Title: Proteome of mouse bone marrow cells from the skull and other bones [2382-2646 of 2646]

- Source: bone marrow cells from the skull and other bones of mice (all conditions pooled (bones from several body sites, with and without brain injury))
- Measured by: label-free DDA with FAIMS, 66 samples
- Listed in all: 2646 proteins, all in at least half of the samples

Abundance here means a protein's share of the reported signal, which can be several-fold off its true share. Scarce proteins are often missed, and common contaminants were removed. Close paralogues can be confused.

{"rank": 2382, "gene_name": "Tbxas1", "share (ppm)": 10}
{"rank": 2383, "gene_name": "Abcg2", "share (ppm)": 10}
{"rank": 2384, "gene_name": "Nudcd1", "share (ppm)": 10}
{"rank": 2385, "gene_name": "Rbm12", "share (ppm)": 10}
{"rank": 2386, "gene_name": "Golga3", "share (ppm)": 10}
{"rank": 2387, "gene_name": "Zw10", "share (ppm)": 10}
{"rank": 2388, "gene_name": "Irf3", "share (ppm)": 10}
{"rank": 2389, "gene_name": "Rab4b", "share (ppm)": 10}
{"rank": 2390, "gene_name": "Arhgef7", "share (ppm)": 10}
{"rank": 2391, "gene_name": "Dtx3l", "share (ppm)": 10}
{"rank": 2392, "gene_name": "Pin4", "share (ppm)": 10}
{"rank": 2393, "gene_name": "Letmd1", "share (ppm)": 10}
{"rank": 2394, "gene_name": "Celf1", "share (ppm)": 10}
{"rank": 2395, "gene_name": "Utp15", "share (ppm)": 10}
{"rank": 2396, "gene_name": "Necap2", "share (ppm)": 10}
{"rank": 2397, "gene_name": "Cit", "share (ppm)": 10}
{"rank": 2398, "gene_name": "Coq6", "share (ppm)": 10}
{"rank": 2399, "gene_name": "Nqo2", "share (ppm)": 9.9}
{"rank": 2400, "gene_name": "Pdpr", "share (ppm)": 9.9}
{"rank": 2401, "gene_name": "Acap2", "share (ppm)": 9.9}
{"rank": 2402, "gene_name": "Plekho2", "share (ppm)": 9.9}
{"rank": 2403, "gene_name": "Sco2", "share (ppm)": 9.9}
{"rank": 2404, "gene_name": "Dnajc10", "share (ppm)": 9.9}
{"rank": 2405, "gene_name": "Nelfcd", "share (ppm)": 9.9}
{"rank": 2406, "gene_name": "Naaa", "share (ppm)": 9.9}
{"rank": 2407, "gene_name": "Gbf1", "share (ppm)": 9.9}
{"rank": 2408, "gene_name": "Tiprl", "share (ppm)": 9.8}
{"rank": 2409, "gene_name": "Ptms", "share (ppm)": 9.8}
{"rank": 2410, "gene_name": "Brd2", "share (ppm)": 9.8}
{"rank": 2411, "gene_name": "Gatad2a", "share (ppm)": 9.8}
{"rank": 2412, "gene_name": "Ctdp1", "share (ppm)": 9.8}
{"rank": 2413, "gene_name": "Pkn1", "share (ppm)": 9.7}
{"rank": 2414, "gene_name": "Atad2", "share (ppm)": 9.7}
{"rank": 2415, "gene_name": "Dhx29", "share (ppm)": 9.7}
{"rank": 2416, "gene_name": "Gsdmd", "share (ppm)": 9.7}
{"rank": 2417, "gene_name": "Xpo5", "share (ppm)": 9.7}
{"rank": 2418, "gene_name": "Drap1", "share (ppm)": 9.7}
{"rank": 2419, "gene_name": "Cpq", "share (ppm)": 9.7}
{"rank": 2420, "gene_name": "Plekha2", "share (ppm)": 9.6}
{"rank": 2421, "gene_name": "Slc44a2", "share (ppm)": 9.6}
{"rank": 2422, "gene_name": "Rdh11", "share (ppm)": 9.6}
{"rank": 2423, "gene_name": "Mdn1", "share (ppm)": 9.6}
{"rank": 2424, "gene_name": "Ube2z", "share (ppm)": 9.6}
{"rank": 2425, "gene_name": "Eif4a2", "share (ppm)": 9.6}
{"rank": 2426, "gene_name": "Cdc16", "share (ppm)": 9.5}
{"rank": 2427, "gene_name": "Nhsl2", "share (ppm)": 9.5}
{"rank": 2428, "gene_name": "Cntn1", "share (ppm)": 9.5}
{"rank": 2429, "gene_name": "Mtch1", "share (ppm)": 9.5}
{"rank": 2430, "gene_name": "Lig3", "share (ppm)": 9.4}
{"rank": 2431, "gene_name": "Paf1", "share (ppm)": 9.4}
{"rank": 2432, "gene_name": "Igsf6", "share (ppm)": 9.3}
{"rank": 2433, "gene_name": "Vps36", "share (ppm)": 9.2}
{"rank": 2434, "gene_name": "Usp25", "share (ppm)": 9.2}
{"rank": 2435, "gene_name": "Gvin1", "share (ppm)": 9.2}
{"rank": 2436, "gene_name": "Igtp", "share (ppm)": 9.2}
{"rank": 2437, "gene_name": "Cd2ap", "share (ppm)": 9.1}
{"rank": 2438, "gene_name": "Sec16a", "share (ppm)": 9.1}
{"rank": 2439, "gene_name": "Rfc4", "share (ppm)": 9}
{"rank": 2440, "gene_name": "Nudt2", "share (ppm)": 9}
{"rank": 2441, "gene_name": "Lsm4", "share (ppm)": 9}
{"rank": 2442, "gene_name": "Bcas2", "share (ppm)": 9}
{"rank": 2443, "gene_name": "Lemd3", "share (ppm)": 9}
{"rank": 2444, "gene_name": "Tbc1d15", "share (ppm)": 9}
{"rank": 2445, "gene_name": "Oxsm", "share (ppm)": 8.9}
{"rank": 2446, "gene_name": "Yme1l1", "share (ppm)": 8.8}
{"rank": 2447, "gene_name": "Stxbp3", "share (ppm)": 8.8}
{"rank": 2448, "gene_name": "Commd8", "share (ppm)": 8.8}
{"rank": 2449, "gene_name": "Smad2", "share (ppm)": 8.8}
{"rank": 2450, "gene_name": "Acp2", "share (ppm)": 8.8}
{"rank": 2451, "gene_name": "Emd", "share (ppm)": 8.8}
{"rank": 2452, "gene_name": "Fryl", "share (ppm)": 8.7}
{"rank": 2453, "gene_name": "Morc3", "share (ppm)": 8.7}
{"rank": 2454, "gene_name": "Riox2", "share (ppm)": 8.7}
{"rank": 2455, "gene_name": "Cma1", "share (ppm)": 8.7}
{"rank": 2456, "gene_name": "Mrps16", "share (ppm)": 8.7}
{"rank": 2457, "gene_name": "Ak4", "share (ppm)": 8.6}
{"rank": 2458, "gene_name": "Htt", "share (ppm)": 8.6}
{"rank": 2459, "gene_name": "Pdcd11", "share (ppm)": 8.6}
{"rank": 2460, "gene_name": "Mrps7", "share (ppm)": 8.6}
{"rank": 2461, "gene_name": "Nme3", "share (ppm)": 8.6}
{"rank": 2462, "gene_name": "Mlycd", "share (ppm)": 8.5}
{"rank": 2463, "gene_name": "Gphn", "share (ppm)": 8.5}
{"rank": 2464, "gene_name": "Gaa", "share (ppm)": 8.5}
{"rank": 2465, "gene_name": "Pik3ap1", "share (ppm)": 8.5}
{"rank": 2466, "gene_name": "Srpra", "share (ppm)": 8.5}
{"rank": 2467, "gene_name": "Sypl1", "share (ppm)": 8.5}
{"rank": 2468, "gene_name": "Prkar2a", "share (ppm)": 8.5}
{"rank": 2469, "gene_name": "Ubp1", "share (ppm)": 8.4}
{"rank": 2470, "gene_name": "Skic2", "share (ppm)": 8.4}
{"rank": 2471, "gene_name": "Slmap", "share (ppm)": 8.4}
{"rank": 2472, "gene_name": "Aup1", "share (ppm)": 8.4}
{"rank": 2473, "gene_name": "Nop16", "share (ppm)": 8.3}
{"rank": 2474, "gene_name": "Ints1", "share (ppm)": 8.3}
{"rank": 2475, "gene_name": "Dpf2", "share (ppm)": 8.3}
{"rank": 2476, "gene_name": "Ccdc25", "share (ppm)": 8.2}
{"rank": 2477, "gene_name": "Ccdc93", "share (ppm)": 8.2}
{"rank": 2478, "gene_name": "Npepl1", "share (ppm)": 8.2}
{"rank": 2479, "gene_name": "Septin5", "share (ppm)": 8.1}
{"rank": 2480, "gene_name": "Papss2", "share (ppm)": 8.1}
{"rank": 2481, "gene_name": "Polr2j", "share (ppm)": 8.1}
{"rank": 2482, "gene_name": "Tubgcp2", "share (ppm)": 8.1}
{"rank": 2483, "gene_name": "Parp3", "share (ppm)": 8.1}
{"rank": 2484, "gene_name": "Mtap", "share (ppm)": 8}
{"rank": 2485, "gene_name": "Hsd17b8", "share (ppm)": 8}
{"rank": 2486, "gene_name": "Rigi", "share (ppm)": 8}
{"rank": 2487, "gene_name": "Zc3h11a", "share (ppm)": 8}
{"rank": 2488, "gene_name": "Kel", "share (ppm)": 8}
{"rank": 2489, "gene_name": "Ikzf1", "share (ppm)": 8}
{"rank": 2490, "gene_name": "Ppp1r18", "share (ppm)": 7.9}
{"rank": 2491, "gene_name": "Pola2", "share (ppm)": 7.9}
{"rank": 2492, "gene_name": "Mcts1/Mcts2", "share (ppm)": 7.8}
{"rank": 2493, "gene_name": "Zfand1", "share (ppm)": 7.8}
{"rank": 2494, "gene_name": "Rbm6", "share (ppm)": 7.8}
{"rank": 2495, "gene_name": "Mrpl3", "share (ppm)": 7.8}
{"rank": 2496, "gene_name": "Coa7", "share (ppm)": 7.7}
{"rank": 2497, "gene_name": "Reps1", "share (ppm)": 7.7}
{"rank": 2498, "gene_name": "Crot", "share (ppm)": 7.7}
{"rank": 2499, "gene_name": "Pigk", "share (ppm)": 7.7}
{"rank": 2500, "gene_name": "Scfd2", "share (ppm)": 7.7}
{"rank": 2501, "gene_name": "Cdc40", "share (ppm)": 7.7}
{"rank": 2502, "gene_name": "Erbin", "share (ppm)": 7.6}
{"rank": 2503, "gene_name": "Fn3krp", "share (ppm)": 7.6}
{"rank": 2504, "gene_name": "Abca13", "share (ppm)": 7.6}
{"rank": 2505, "gene_name": "Igha", "share (ppm)": 7.6}
{"rank": 2506, "gene_name": "Ppwd1", "share (ppm)": 7.6}
{"rank": 2507, "gene_name": "Clcc1", "share (ppm)": 7.6}
{"rank": 2508, "gene_name": "Osbpl9", "share (ppm)": 7.6}
{"rank": 2509, "gene_name": "Gemin5", "share (ppm)": 7.5}
{"rank": 2510, "gene_name": "Utrn", "share (ppm)": 7.5}
{"rank": 2511, "gene_name": "Pik3r1", "share (ppm)": 7.5}
{"rank": 2512, "gene_name": "Dhx30", "share (ppm)": 7.5}
{"rank": 2513, "gene_name": "Rbm38/Rbm24", "share (ppm)": 7.5}
{"rank": 2514, "gene_name": "Strip1", "share (ppm)": 7.4}
{"rank": 2515, "gene_name": "Dhx38", "share (ppm)": 7.4}
{"rank": 2516, "gene_name": "Gnl1", "share (ppm)": 7.4}
{"rank": 2517, "gene_name": "Prpf38b", "share (ppm)": 7.4}
{"rank": 2518, "gene_name": "Clasp2", "share (ppm)": 7.4}
{"rank": 2519, "gene_name": "Bod1l", "share (ppm)": 7.3}
{"rank": 2520, "gene_name": "Cd93", "share (ppm)": 7.3}
{"rank": 2521, "gene_name": "Slfn14", "share (ppm)": 7.3}
{"rank": 2522, "gene_name": "Def6", "share (ppm)": 7.3}
{"rank": 2523, "gene_name": "Cep250", "share (ppm)": 7.3}
{"rank": 2524, "gene_name": "Mrpl46", "share (ppm)": 7.3}
{"rank": 2525, "gene_name": "Pcyox1l", "share (ppm)": 7.2}
{"rank": 2526, "gene_name": "Hmg20a", "share (ppm)": 7.2}
{"rank": 2527, "gene_name": "Galnt2", "share (ppm)": 7.2}
{"rank": 2528, "gene_name": "Slc4a1ap", "share (ppm)": 7.1}
{"rank": 2529, "gene_name": "Jak1", "share (ppm)": 7.1}
{"rank": 2530, "gene_name": "Tfeb", "share (ppm)": 7.1}
{"rank": 2531, "gene_name": "Map2k3", "share (ppm)": 7}
{"rank": 2532, "gene_name": "Pdpk1", "share (ppm)": 7}
{"rank": 2533, "gene_name": "Synrg", "share (ppm)": 7}
{"rank": 2534, "gene_name": "Cwf19l1", "share (ppm)": 7}
{"rank": 2535, "gene_name": "Acp6", "share (ppm)": 7}
{"rank": 2536, "gene_name": "Sphk2", "share (ppm)": 6.9}
{"rank": 2537, "gene_name": "Spg21", "share (ppm)": 6.9}
{"rank": 2538, "gene_name": "Armc6", "share (ppm)": 6.9}
{"rank": 2539, "gene_name": "Cttn", "share (ppm)": 6.8}
{"rank": 2540, "gene_name": "Nob1", "share (ppm)": 6.8}
{"rank": 2541, "gene_name": "Rbm17", "share (ppm)": 6.7}
{"rank": 2542, "gene_name": "Man2c1", "share (ppm)": 6.7}
{"rank": 2543, "gene_name": "Tbcd", "share (ppm)": 6.7}
{"rank": 2544, "gene_name": "Ash2l", "share (ppm)": 6.7}
{"rank": 2545, "gene_name": "Cog2", "share (ppm)": 6.6}
{"rank": 2546, "gene_name": "Wdr43", "share (ppm)": 6.6}
{"rank": 2547, "gene_name": "Polr2i", "share (ppm)": 6.6}
{"rank": 2548, "gene_name": "Gpcpd1", "share (ppm)": 6.6}
{"rank": 2549, "gene_name": "Tbc1d1", "share (ppm)": 6.6}
{"rank": 2550, "gene_name": "Atad2b", "share (ppm)": 6.6}
{"rank": 2551, "gene_name": "Rnf2", "share (ppm)": 6.5}
{"rank": 2552, "gene_name": "Sptlc1", "share (ppm)": 6.5}
{"rank": 2553, "gene_name": "Nup85", "share (ppm)": 6.5}
{"rank": 2554, "gene_name": "Cep170", "share (ppm)": 6.5}
{"rank": 2555, "gene_name": "Wdr37", "share (ppm)": 6.5}
{"rank": 2556, "gene_name": "Mrps24", "share (ppm)": 6.5}
{"rank": 2557, "gene_name": "Ikbkb", "share (ppm)": 6.5}
{"rank": 2558, "gene_name": "Gga3", "share (ppm)": 6.4}
{"rank": 2559, "gene_name": "Spen", "share (ppm)": 6.4}
{"rank": 2560, "gene_name": "Nagk", "share (ppm)": 6.4}
{"rank": 2561, "gene_name": "Mgam", "share (ppm)": 6.4}
{"rank": 2562, "gene_name": "Ubash3a", "share (ppm)": 6.3}
{"rank": 2563, "gene_name": "Sike1", "share (ppm)": 6.3}
{"rank": 2564, "gene_name": "Wdr91", "share (ppm)": 6.3}
{"rank": 2565, "gene_name": "Mrpl22", "share (ppm)": 6.3}
{"rank": 2566, "gene_name": "Pik3cd", "share (ppm)": 6.3}
{"rank": 2567, "gene_name": "Anln", "share (ppm)": 6.2}
{"rank": 2568, "gene_name": "Nin", "share (ppm)": 6.2}
{"rank": 2569, "gene_name": "Tasor", "share (ppm)": 6.2}
{"rank": 2570, "gene_name": "Atp6v1d", "share (ppm)": 6.2}
{"rank": 2571, "gene_name": "Snx18", "share (ppm)": 6.2}
{"rank": 2572, "gene_name": "Bax", "share (ppm)": 6.2}
{"rank": 2573, "gene_name": "Arpc1a", "share (ppm)": 6.1}
{"rank": 2574, "gene_name": "Tbk1", "share (ppm)": 6.1}
{"rank": 2575, "gene_name": "Cryl1", "share (ppm)": 6.1}
{"rank": 2576, "gene_name": "Atp6v0d2", "share (ppm)": 6.1}
{"rank": 2577, "gene_name": "Ptpmt1", "share (ppm)": 6}
{"rank": 2578, "gene_name": "Bckdk", "share (ppm)": 5.9}
{"rank": 2579, "gene_name": "Nup88", "share (ppm)": 5.9}
{"rank": 2580, "gene_name": "Ufd1", "share (ppm)": 5.9}
{"rank": 2581, "gene_name": "Tbc1d22a", "share (ppm)": 5.8}
{"rank": 2582, "gene_name": "Rnf25", "share (ppm)": 5.8}
{"rank": 2583, "gene_name": "Spag9", "share (ppm)": 5.8}
{"rank": 2584, "gene_name": "Rabepk", "share (ppm)": 5.8}
{"rank": 2585, "gene_name": "Mms19", "share (ppm)": 5.8}
{"rank": 2586, "gene_name": "Sec24b", "share (ppm)": 5.8}
{"rank": 2587, "gene_name": "Pum1", "share (ppm)": 5.7}
{"rank": 2588, "gene_name": "Lamc1", "share (ppm)": 5.7}
{"rank": 2589, "gene_name": "Pi4ka", "share (ppm)": 5.7}
{"rank": 2590, "gene_name": "Cmtr1", "share (ppm)": 5.6}
{"rank": 2591, "gene_name": "Cmc2", "share (ppm)": 5.6}
{"rank": 2592, "gene_name": "Slc25a10", "share (ppm)": 5.6}
{"rank": 2593, "gene_name": "Apoa2", "share (ppm)": 5.5}
{"rank": 2594, "gene_name": "Cdipt", "share (ppm)": 5.5}
{"rank": 2595, "gene_name": "Commd3", "share (ppm)": 5.5}
{"rank": 2596, "gene_name": "Usp8", "share (ppm)": 5.5}
{"rank": 2597, "gene_name": "Cdk4", "share (ppm)": 5.4}
{"rank": 2598, "gene_name": "Cog4", "share (ppm)": 5.4}
{"rank": 2599, "gene_name": "Cryz", "share (ppm)": 5.4}
{"rank": 2600, "gene_name": "Igfbp2", "share (ppm)": 5.4}
{"rank": 2601, "gene_name": "Tacc1", "share (ppm)": 5.4}
{"rank": 2602, "gene_name": "Otud4", "share (ppm)": 5.2}
{"rank": 2603, "gene_name": "Adap1", "share (ppm)": 5.2}
{"rank": 2604, "gene_name": "Exoc2", "share (ppm)": 5.2}
{"rank": 2605, "gene_name": "Tkfc", "share (ppm)": 5.2}
{"rank": 2606, "gene_name": "Gsk3b", "share (ppm)": 5.2}
{"rank": 2607, "gene_name": "Tfip11", "share (ppm)": 5.2}
{"rank": 2608, "gene_name": "Pbk", "share (ppm)": 5.1}
{"rank": 2609, "gene_name": "Ogfrl1", "share (ppm)": 5.1}
{"rank": 2610, "gene_name": "Mrpl39", "share (ppm)": 5.1}
{"rank": 2611, "gene_name": "Uap1", "share (ppm)": 5.1}
{"rank": 2612, "gene_name": "Pgs1", "share (ppm)": 5.1}
{"rank": 2613, "gene_name": "Rap1gap2", "share (ppm)": 5}
{"rank": 2614, "gene_name": "Gltp", "share (ppm)": 5}
{"rank": 2615, "gene_name": "Vps33a", "share (ppm)": 5}
{"rank": 2616, "gene_name": "Vps25", "share (ppm)": 4.9}
{"rank": 2617, "gene_name": "Ezh2", "share (ppm)": 4.7}
{"rank": 2618, "gene_name": "Gne", "share (ppm)": 4.6}
{"rank": 2619, "gene_name": "Pi4k2a", "share (ppm)": 4.6}
{"rank": 2620, "gene_name": "Mgll", "share (ppm)": 4.6}
{"rank": 2621, "gene_name": "Irak4", "share (ppm)": 4.6}
{"rank": 2622, "gene_name": "Ehmt1", "share (ppm)": 4.5}
{"rank": 2623, "gene_name": "Nanp", "share (ppm)": 4.5}
{"rank": 2624, "gene_name": "Hspa2", "share (ppm)": 4.5}
{"rank": 2625, "gene_name": "Adprs", "share (ppm)": 4.5}
{"rank": 2626, "gene_name": "Tbc1d9b", "share (ppm)": 4.4}
{"rank": 2627, "gene_name": "Fbxo22", "share (ppm)": 4.2}
{"rank": 2628, "gene_name": "Mrpl58", "share (ppm)": 4.2}
{"rank": 2629, "gene_name": "Sh2d3c", "share (ppm)": 4.2}
{"rank": 2630, "gene_name": "Nup37", "share (ppm)": 4.1}
{"rank": 2631, "gene_name": "Dip2b", "share (ppm)": 4}
{"rank": 2632, "gene_name": "Lrch3", "share (ppm)": 3.6}
{"rank": 2633, "gene_name": "Lyst", "share (ppm)": 3.6}
{"rank": 2634, "gene_name": "Tubgcp3", "share (ppm)": 3.5}
{"rank": 2635, "gene_name": "Synj1", "share (ppm)": 3.4}
{"rank": 2636, "gene_name": "Git1", "share (ppm)": 3.3}
{"rank": 2637, "gene_name": "Fgd4", "share (ppm)": 3.3}
{"rank": 2638, "gene_name": "Oxr1", "share (ppm)": 3.2}
{"rank": 2639, "gene_name": "Bltp3b", "share (ppm)": 3.1}
{"rank": 2640, "gene_name": "Wdr7", "share (ppm)": 3.1}
{"rank": 2641, "gene_name": "Arfgap1", "share (ppm)": 3.1}
{"rank": 2642, "gene_name": "Mtor", "share (ppm)": 3.1}
{"rank": 2643, "gene_name": "Exoc4", "share (ppm)": 3}
{"rank": 2644, "gene_name": "Vps13a", "share (ppm)": 2.8}
{"rank": 2645, "gene_name": "Iqsec1", "share (ppm)": 2.6}
{"rank": 2646, "gene_name": "Dlg2", "share (ppm)": 2.1}